# Daw1 (Uncharacterized protein) in Rattus norvegicus

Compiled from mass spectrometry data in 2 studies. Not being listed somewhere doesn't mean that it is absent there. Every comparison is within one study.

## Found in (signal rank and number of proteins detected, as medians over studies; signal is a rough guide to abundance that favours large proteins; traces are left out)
spermatocytes  #2000 of 4300 (1 study)
spermatids  #2100 of 4200 (1 study)
testis  #3700 of 5600 (1 study)